Plasmodium falciparum PF3D7_0512800 Uncharacterized protein [Q8I3X9]

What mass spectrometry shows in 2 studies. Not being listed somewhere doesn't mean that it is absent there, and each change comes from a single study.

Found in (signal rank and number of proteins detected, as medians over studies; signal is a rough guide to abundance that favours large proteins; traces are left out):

• asexual blood stage (Plasmodium falciparum with Homo sapiens)	no. 2000 of 5900 (1 study)
• cultured cells	no. 2500 of 4100 (1 study)
• gametocytes	no. 3000 of 4300 (1 study)

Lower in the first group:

• GID1 knockout vs wild type [Plasmodium falciparum parasites in cultured human red blood cells, whole cell lysate]: 1.5x (n=5)